## Cold acclimation and the cell wall-associated apoplastic proteome of Arabidopsis thaliana Col-0 rosettes

Col-0 plants were grown at 20 °C and then either sampled directly or after seven days at 4 °C. Cold acclimation of this kind raises freezing tolerance through CBF-regulated gene expression and remodelling of the cell wall. Proteins bound ionically to the wall were recovered by vacuum infiltration of rosettes with sorbitol containing 200 mM CaCl2.

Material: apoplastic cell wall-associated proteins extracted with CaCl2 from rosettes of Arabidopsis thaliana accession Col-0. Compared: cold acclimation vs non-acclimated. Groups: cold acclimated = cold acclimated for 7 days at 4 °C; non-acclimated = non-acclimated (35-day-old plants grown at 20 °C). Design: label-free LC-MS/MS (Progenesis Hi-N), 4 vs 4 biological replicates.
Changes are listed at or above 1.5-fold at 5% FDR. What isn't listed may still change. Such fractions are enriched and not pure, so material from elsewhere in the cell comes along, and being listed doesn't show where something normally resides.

Of 823 proteins tested, 153 were higher and 132 lower in “cold acclimated” than in “non-acclimated”.

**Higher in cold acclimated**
unknown protein (At4g01985): 54x; Pathogenesis-related protein 1 (At2g14610): 15x; Chalcone synthase (CHS): 14x; Low-temperature-induced 78 kDa protein (RD29A): 12x; Protein COLD-REGULATED 15A, chloroplastic (COR15A): 11x; Eukaryotic aspartyl protease family protein (At2g39710): 10x; Pollen Ole e 1 allergen and extensin family protein (At1g78040): 8.8x; CDGSH iron-sulfur domain-containing protein NEET (NEET): 8.1x; Xyloglucan endotransglucosylase/hydrolase protein 31 (XTH31): 8.1x; Protein kinase superfamily protein (At2g32850): 8x; Protein EXORDIUM-like 5 (EXL5): 7.8x; Peroxidase 59 (PER59): 7.1x; Bifunctional inhibitor/lipid-transfer protein/seed storage 2S albumin superfamily protein (At5g55450): 6.5x; Chitinase-like protein 1 (CTL1): 6.4x; Peptidyl-prolyl cis-trans isomerase CYP19-3 (CYP19-3): 6.1x; Protein COLD-REGULATED 15B, chloroplastic (COR15B): 5.6x; Heat shock 70 kDa protein BIP1 (BIP1): 5.6x; Probable glucan endo-1,3-beta-glucosidase BG3 (BG3): 5.3x; Probable pectinesterase/pectinesterase inhibitor 12 (PME12): 5.3x; Lipid transfer protein EARLI 1 (EARLI1): 5x.
Glutathione S-transferase F8, chloroplastic (GSTF8): 4.8x; Dehydrin COR47 (COR47): 4.8x; Lectin-like protein (LLP): 4.6x; Chalcone--flavanone isomerase 1 (CHI1): 4.5x; RGG repeats nuclear RNA binding protein B (RGGB): 4.4x; GTP binding Elongation factor Tu family protein (At1g07920): 4.3x; Probable elongation factor 1-gamma 2 (At1g57720): 4.2x; Small ribosomal subunit protein uS11z (RPS14A): 4.1x; Eukaryotic translation initiation factor eIF2A family protein (At1g73180): 4x; SOUL heme-binding family protein (At1g78460): 3.9x; Pathogenesis-related protein 5 (At1g75040): 3.9x; Peptidyl-prolyl cis-trans isomerase CYP20-1 (CYP20-1): 3.7x; Glycine-rich protein 3 short isoform (GRP3S): 3.6x; SKU5 similar 17 (AT5G66920.1): 3.5x; Thiamine thiazole synthase, chloroplastic (THI1): 3.4x; Glycine-rich RNA-binding protein 7 (RBG7): 3.4x; Large ribosomal subunit protein P2z (RPP2A): 3.3x; Heat shock 70 kDa protein 3 (HSP70-3): 3.3x; Glucan endo-1,3-beta-glucosidase, acidic isoform (BG2): 3.3x; Proteasome subunit alpha type-1-A (PAF1): 3.3x.
Aldolase-type TIM barrel family protein (AT5G13420.1): 3.1x; Arabinogalactan O-methyltransferase 1 (AGM1): 3x; Stearoyl-[acyl-carrier-protein] 9-desaturase 7, chloroplastic (FAB2): 3x; GDSL esterase/lipase At1g28600 (At1g28600): 3x; Glycosyl hydrolase family protein (At5g04885): 3x; Ferritin-1, chloroplastic (FER1): 2.9x; cell wall-plasma membrane linker protein (At3g22120): 2.9x; Bifunctional inhibitor/lipid-transfer protein/seed storage 2S albumin superfamily protein (At3g53980): 2.8x; Nascent polypeptide-associated complex subunit alpha-like protein 4 (At4g10480): 2.8x; Peroxidase 42 (PER42): 2.8x; Elongation factor 1-beta 2 (At5g19510): 2.7x; Chaperone protein ClpB3, chloroplastic (CLPB3): 2.7x; Beta-galactosidase 2 (BGAL2): 2.7x; Uncharacterized GPI-anchored protein At5g19240 (At5g19240): 2.7x; protease inhibitor/seed storage/lipid transfer protein (LTP) family protein (At4g22470): 2.7x; Plant invertase/pectin methylesterase inhibitor superfamily protein (AT5G62360.1): 2.7x; Peroxidase 45 (PER45): 2.6x; Probable xyloglucan endotransglucosylase/hydrolase protein 33 (XTH33): 2.6x; Phospholipase A2-alpha (PLA2-ALPHA): 2.6x; Bifunctional inhibitor/lipid-transfer protein/seed storage 2S albumin superfamily protein (At5g48490): 2.6x.
Proteasome subunit alpha type-2-A (PAB1): 2.6x; Berberine bridge enzyme-like 8 (At1g30700): 2.5x; Obg-like ATPase 1 (YchF1): 2.5x; Dehydrin ERD10 (ERD10): 2.5x; Glutathione S-transferase F9 (GSTF9): 2.5x; Subtilisin-like protease SBT5.6 (SBT5.6): 2.4x; Stress-induced protein KIN2 (KIN2): 2.4x; Ferritin-3, chloroplastic (FER3): 2.4x; Serine carboxypeptidase-like 35 (SCPL35): 2.4x; Non-specific lipid-transfer protein 3 (LTP3): 2.4x; Probable pectinesterase/pectinesterase inhibitor 34 (PME34): 2.4x; Protein EXORDIUM-like 1 (EXL1): 2.3x; Small ribosomal subunit protein uS2z (RPSaA): 2.3x; Non-specific lipid-transfer protein 4 (LTP4): 2.3x; 3-ketoacyl-CoA thiolase 2, peroxisomal (PED1): 2.3x; Protein EXORDIUM-like 3 (EXL3): 2.3x; Probable chalcone--flavanone isomerase 3 (CHI3): 2.3x; Bifunctional enolase 2/transcriptional activator (ENO2): 2.3x; Threonine--tRNA ligase, mitochondrial 1 (THRRS): 2.2x; Probable pectinesterase/pectinesterase inhibitor 51 (PME51): 2.2x.
Methionine aminopeptidase 1B, chloroplastic (MAP1B): 2.2x; Serine carboxypeptidase-like 42 (SCPL42): 2.1x; ATP sulfurylase 2 (APS2): 2.1x; ERBB-3 BINDING PROTEIN 1 (EBP1): 2.1x; Cysteine-rich repeat secretory protein 55 (CRRSP55): 2.1x; Galactose mutarotase-like superfamily protein (At5g57330): 2.1x; Protein disulfide isomerase-like 1-2 (PDIL1-2): 2.1x; Peptidyl-prolyl cis-trans isomerase CYP19-4 (CYP19-4): 2.1x; SKU5 similar 5 (At1g76160): 2x; Presequence protease 1, chloroplastic/mitochondrial (PREP1): 2x; Adenosine kinase 1 (ADK1): 2x; Aspartate aminotransferase 3, chloroplastic (ASP3): 2x; Elongation factor 2 (LOS1): 2x; Xyloglucan endotransglucosylase/hydrolase protein 24 (XTH24): 2x; Eukaryotic aspartyl protease family protein (AT3G61820.1): 2x; LOCATED IN: cell wall, plant-type cell wall (At1g21670): 2x; Heat shock 70 kDa protein 17 (HSP70-17): 2x; Ketol-acid reductoisomerase, chloroplastic (At3g58610): 2x; Pathogenesis-related thaumatin superfamily protein (At2g28790): 1.9x; 2,3-bisphosphoglycerate-independent phosphoglycerate mutase 1 (PGM1): 1.9x.
NAD(P)-linked oxidoreductase superfamily protein (At1g04420): 1.9x; Gamma interferon responsive lysosomal thiol (GILT) reductase family protein (At4g12900): 1.9x; D-glycerate 3-kinase, chloroplastic (GLYK): 1.9x; Small ribosomal subunit protein uS8z/uS8w (RPS15AA): 1.9x; Peroxidase 33 (PER33): 1.9x; Endoplasmin homolog (HSP90-7): 1.9x; 3-oxoacyl-[acyl-carrier-protein] reductase, chloroplastic (At1g24360): 1.9x; Subtilisin-like protease SBT2.3 (SBT2.3): 1.8x; Nucleoside diphosphate kinase 1 (NDK1): 1.8x; ATP synthase subunit alpha, chloroplastic (atpA): 1.8x; DEAD-box ATP-dependent RNA helicase 3, chloroplastic (RH3): 1.8x; Beta-galactosidase 3 (BGAL3): 1.8x; unknown protein (At3g18050): 1.8x; Sulfite oxidase (SOX): 1.8x; 3'(2'),5'-bisphosphate nucleotidase 1 (SAL1): 1.8x; Phosphoglycerate kinase 3, cytosolic (PGK3): 1.8x; Alpha-galactosidase 1 (AGAL1): 1.8x; Cysteine protease XCP1 (XCP1): 1.8x; UTP--glucose-1-phosphate uridylyltransferase 2 (UGP2): 1.8x; Probable ribose-5-phosphate isomerase 3, chloroplastic (RPI3): 1.8x.
Aspartyl protease family protein 2 (APF2): 1.7x; Peroxidase 71 (PER71): 1.7x; Protein ASPARTIC PROTEASE IN GUARD CELL 1 (ASPG1): 1.7x; elongation factor P (EF-P) family protein (At3g08740): 1.7x; GDSL esterase/lipase At3g48460 (At3g48460): 1.7x; Glycerophosphodiester phosphodiesterase GDPDL1 (GDPDL1): 1.7x; Expansin-like A2 (EXLA2): 1.6x; Peroxidase 34 (PER34): 1.6x; Expansin-B1 (EXPB1): 1.6x; Pectin acetylesterase 9 (PAE9): 1.6x; Leucine-rich repeat (LRR) family protein (At1g33610): 1.6x; Monolignol oxidoreductase AtBBE-like 13 (At1g30760): 1.6x; 14-3-3-like protein GF14 psi (GRF3): 1.6x; Glycine--tRNA ligase, mitochondrial 1 (At1g29880): 1.6x; Dihydroxy-acid dehydratase, chloroplastic (DHAD): 1.6x; Malate dehydrogenase 2, peroxisomal (PMDH2): 1.6x; BnCYP86-2: 1.6x; Aminomethyltransferase, mitochondrial (GDCST): 1.6x; Elongation factor G, chloroplastic (CPEFG): 1.6x; Glutamine synthetase, chloroplastic/mitochondrial (GLN2): 1.6x.
Alpha-L-fucosidase 2 (FUC95A): 1.6x; Selenium-binding protein 2 (SBP2): 1.6x; Alanine aminotransferase 1, mitochondrial (ALAAT1): 1.6x; Cysteine proteinase inhibitor 5 (CYS5): 1.6x; GDSL esterase/lipase At3g05180 (At3g05180): 1.6x; Large ribosomal subunit protein eL19x (RPL19A): 1.6x; Fasciclin-like arabinogalactan protein 2 (FLA2): 1.6x; Proteasome subunit beta type-1 (PBF1): 1.5x; SKU5-similar 6 (At1g41830): 1.5x; Eukaryotic aspartyl protease family protein (At3g54400): 1.5x; Citrate synthase 4, mitochondrial (CSY4): 1.5x; disease resistance family protein / LRR family protein (At2g34930): 1.5x; Expansin-A10 (EXPA10): 1.5x.

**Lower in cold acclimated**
Stress-response A/B barrel domain-containing protein UP3 (UP3): 22x; Thiol protease aleurain (ALEU): 6.3x; Patellin-2 (PATL2): 5.1x; Gibberellin-regulated protein 6 (GASA6): 4.9x; MD-2-related lipid-recognition protein 3 (ML3): 3.9x; Peroxidase 50 (PER50): 3.8x; Cupredoxin superfamily protein (At5g26330): 3.6x; Probable xyloglucan endotransglucosylase/hydrolase protein 6 (XTH6): 3.4x; Probable xyloglucan endotransglucosylase/hydrolase protein 7 (XTH7): 3.1x; GDSL esterase/lipase At1g54790 (At1g54790): 3.1x; Probable pectinesterase/pectinesterase inhibitor 35 (PME35): 3x; Leucine-rich repeat extensin-like protein 5 (LRX5): 3x.
Peroxidase 47 (PER47): 2.9x; Peroxidase 39 (PER39): 2.9x; AT4G17100.1: 2.9x; Probable calcium-binding protein CML27 (CML27): 2.9x; Cysteine proteinase RD21A (RD21A): 2.9x; Nitrilase 1 (NIT1): 2.8x; Protein BIIDXI (BDX): 2.8x; HAD superfamily, subfamily IIIB acid phosphatase (At4g29270): 2.8x; Protein of unknown function, DUF538 (At3g07470): 2.8x; Alpha carbonic anhydrase 1, chloroplastic (ACA1): 2.7x; Gibberellin-regulated protein 7 (GASA7): 2.7x; PsbP domain-containing protein 1, chloroplastic (PPD1): 2.7x.
neurofilament protein-related (At3g05900): 2.7x; Hevein-like preproprotein (HEL): 2.7x; Peroxidase 67 (PER67): 2.7x; Probable L-gulonolactone oxidase 6 (GULLO6): 2.7x; Beta-glucosidase 23 (BGLU23): 2.6x; Patellin-1 (PATL1): 2.6x; Alpha-mannosidase At3g26720 (At3g26720): 2.6x; Subtilisin-like protease SBT1.2 (SBT1.2): 2.6x; LOCATED IN: thylakoid, chloroplast thylakoid membrane, chloroplast, chloroplast envelope (At3g47070): 2.5x; Glutathione S-transferase L2, chloroplastic (GSTL2): 2.5x; Bifunctional D-cysteine desulfhydrase/1-aminocyclopropane-1-carboxylate deaminase, mitochondrial (DCD): 2.5x; Calvin cycle protein CP12-2, chloroplastic (CP12-2): 2.5x.
Berberine bridge enzyme-like 16 (At2g34810): 2.5x; Coproporphyrinogen-III oxidase 1, chloroplastic (CPX1): 2.4x; Pectinesterase inhibitor 7 (PMEI7): 2.4x; Leucine-rich repeat (LRR) family protein (At5g12940): 2.4x; Protein of unknown function, DUF538 (At5g19860): 2.4x; Expansin-A3 (EXPA3): 2.3x; Beta-galactosidase 12 (BGAL12): 2.3x; Translation initiation factor IF3-4, chloroplastic (IF3-4): 2.3x; Purple acid phosphatase 10 (PAP10): 2.3x; Dirigent protein 14 (DIR14): 2.3x; Probable pectate lyase 8 (At3g07010): 2.2x; Expansin-A8 (EXPA8): 2.2x.
glycine-rich protein (At1g04800): 2.2x; Thiohydroximate-O-sulfate sulfur/sulfate-lyase (nitrile-forming) NSP1 (NSP1): 2.2x; Plasma membrane-associated cation-binding protein 1 (PCAP1): 2.1x; Peroxidase 63 (PER63): 2.1x; Aspartic proteinase NANA, chloroplast (NANA): 2.1x; GDSL esterase/lipase At1g29660 (At1g29660): 2.1x; Biotin carboxyl carrier protein of acetyl-CoA carboxylase 1, chloroplastic (BCCP1): 2.1x; Thioredoxin H5 (TRX5): 2.1x; GDSL esterase/lipase At4g30140 (At4g30140): 2.1x; Probable calcium-binding protein CML14 (CML14): 2.1x; Polyketide cyclase/dehydrase and lipid transport superfamily protein (At4g23670): 2.1x; Mannan endo-1,4-beta-mannosidase 6 (MAN6): 2x.
Gibberellin-regulated protein 1 (GASA1): 2x; GDSL esterase/lipase At4g18970 (At4g18970): 2x; Peroxidase 53 (PER53): 2x; EP1-like glycoprotein 3 (At1g78850): 2x; Alpha-L-arabinofuranosidase 1 (ASD1): 2x; FUNCTIONS IN: molecular_function unknown (At2g32240): 2x; Thioredoxin F2, chloroplastic (At5g16400): 2x; Defensin-like protein 194 (ATTI3): 2x; Glycine-rich protein 3 (GRP3): 2x; GDSL esterase/lipase At1g33811 (At1g33811): 1.9x; Superoxide dismutase [Fe] 1, chloroplastic (FSD1): 1.9x; RNA-binding protein CP33, chloroplastic (CP33): 1.9x.
Peptidyl-prolyl cis-trans isomerase FKBP16-3, chloroplastic (FKBP16-3): 1.9x; Calvin cycle protein CP12-1, chloroplastic (CP12-1): 1.9x; Villin-2 (VLN2): 1.9x; MD-2-related lipid recognition domain-containing protein / ML domain-containing protein (At3g11780): 1.9x; Protein of unknown function, DUF538 (At1g09310): 1.9x; Expansin-A6 (EXPA6): 1.9x; Beta-D-xylosidase 1 (BXL1): 1.9x; GDSL esterase/lipase At5g45670 (At5g45670): 1.9x; Beta-galactosidase 1 (BGAL1): 1.8x; Thioredoxin M4, chloroplastic (At3g15360): 1.8x; Oxygen-evolving enhancer protein 2-1, chloroplastic (PSBP1): 1.8x; Subtilisin-like protease SBT3.13 (SBT3.13): 1.8x.
BURP domain protein RD22 (RD22): 1.8x; Peroxidase 4 (PER4): 1.8x; Large ribosomal subunit protein eL6z (RPL6A): 1.8x; Germin-like protein subfamily 3 member 1 (GLP1): 1.8x; Jacalin-related lectin 35 (JAL35): 1.8x; Glycine cleavage system H protein 3, mitochondrial (GDH3): 1.8x; Germin-like protein subfamily 2 member 2 (At1g02335): 1.8x; Thylakoid lumenal 15 kDa protein 1, chloroplastic (At2g44920): 1.8x; Plant invertase/pectin methylesterase inhibitor superfamily protein (At3g62820): 1.7x; Glycine cleavage system H protein 1, mitochondrial (GDH1): 1.7x; Thioredoxin-like 3-1, chloroplastic (WCRKC1): 1.7x; Beta-fructofuranosidase, insoluble isoenzyme CWINV1 (CWINV1): 1.7x.
Endochitinase EP3 (EP3): 1.7x; Subtilisin-like protease SBT5.3 (AIR3): 1.7x; Serine carboxypeptidase 24 (SCPL24): 1.7x; Thioredoxin O1, mitochondrial (At2g35010): 1.7x; Glutathione hydrolase 1 (GGT1): 1.7x; Serine carboxypeptidase S28 family protein (At4g36190): 1.7x; Phosphorylase superfamily protein (At4g24350): 1.7x; Pathogenesis-related thaumatin superfamily protein (At5g40020): 1.7x; Probable pectate lyase 20 (At5g48900): 1.7x; 30S ribosomal protein, putative (At5g24490): 1.6x; GDSL esterase/lipase At4g01130 (At4g01130): 1.6x; Small ribosomal subunit protein cS22 (PSRP2): 1.6x.
Germin-like protein subfamily 2 member 4 (GLP10): 1.6x; Bifunctional purple acid phosphatase 26 (PAP26): 1.6x; Peroxidase 3 (PER3): 1.6x; Glutathione S-transferase L3 (GSTL3): 1.6x; Protein STRICTOSIDINE SYNTHASE-LIKE 11 (SSL11): 1.6x; Thioredoxin F1, chloroplastic (At3g02730): 1.6x; Ferredoxin--NADP reductase, leaf isozyme 2, chloroplastic (LFNR2): 1.6x; Peroxidase 21 (PER21): 1.6x; RmlC-like cupins superfamily protein (At4g10300): 1.6x; Defensin-like protein 197 (ATTI6): 1.6x; Lectin-like protein At3g16530 (At3g16530): 1.6x; CO(2)-response secreted protease (CRSP): 1.6x.
Probable calcium-binding protein CML13 (CML13): 1.6x; Probable pectinesterase/pectinesterase inhibitor 25 (PME25): 1.6x; Protein DUF642 L-GALACTONO-1,4-LACTONE-RESPONSIVE GENE 2 (DGR2): 1.5x; Thioredoxin H3 (TRX3): 1.5x; Expansin-A1 (EXPA1): 1.5x; Serine carboxypeptidase-like 25 (SCPL25): 1.5x; Leucine-rich repeat extensin-like protein 3 (LRX3): 1.5x; Ubiquitin-NEDD8-like protein RUB1 (RUB1): 1.5x; Glutamate dehydrogenase 2 (GDH2): 1.5x; unknown protein (At3g23450): 1.5x; Rapid alkalinization factor 23 (RALF23): 1.5x; Galactose mutarotase-like superfamily protein (AT3G47800.1): 1.5x.

Classic cold-induced proteins rise with acclimation, including RD29A, COR15A and the dehydrin COR47, together with chalcone synthase from flavonoid synthesis. Among cell wall enzymes, XTH31 and PME12 increase while XTH6, XTH7 and several peroxidases decrease. Some ribosomal and other intracellular proteins also increase, while several chloroplast proteins decrease; these changes reflect intracellular material in the extract rather than secretion.